## Atxn3 – Ataxin-3 in Rattus norvegicus

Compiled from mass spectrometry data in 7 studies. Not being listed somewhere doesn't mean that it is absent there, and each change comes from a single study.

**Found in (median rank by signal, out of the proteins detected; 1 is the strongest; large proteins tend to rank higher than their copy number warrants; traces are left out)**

  spermatids | rank 920 of 4200 (1 study)
  spermatocytes | rank 1200 of 4300 (1 study)
  testis | rank 1600 of 2900 (3 studies, 1500 to 2400)
  liver | rank 2900 of 5900 (2 studies, 1700 to 4100)
  heart primordium | rank 4700 of 7200 (1 study)

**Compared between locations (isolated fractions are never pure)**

  Rattus norvegicus | testis vs liver, both fresh frozen | quantified only in testis frozen (n=4)